# pabA Aminodeoxychorismate synthase component 2, Escherichia coli

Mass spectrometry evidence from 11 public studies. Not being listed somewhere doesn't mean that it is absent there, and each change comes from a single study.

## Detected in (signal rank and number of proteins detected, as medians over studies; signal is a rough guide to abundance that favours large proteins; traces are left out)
- cultured cells	rank 1200 of 2100 (8 studies, middle half 920 to 1400)
- cultured cells (Escherichia coli with Escherichia virus T7)	rank 1700 of 2700 (1 study)

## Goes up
- lon E240K suppressor vs rnpA49 parent, both at 40 C [Escherichia coli K-12 MG1655 cultures]: 1.6-fold (n=2)
- 5x rnpA49 amplification vs rnpA49 parent, both at 40 C [Escherichia coli K-12 MG1655 cultures]: 1.6-fold (n=2)
- corramycin (0.125x MIC) vs DMSO [Escherichia coli ATCC 25922 cells grown in LB to early stationary phase]: 2-fold (n=4)
- tolC ybjP double deletion vs wild type, exponential phase [Escherichia coli BW25113 cells grown in Mueller Hinton broth, exponential phase]: 1.6-fold (n=3)

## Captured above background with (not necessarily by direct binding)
- DXPS-ABP 1 adduct pull-down vs biotin control [pull-downs from Escherichia coli MG1655 lysate with immobilized DXPS-ABP 1 adducts]: 2.7-fold (n=3, technical repeats)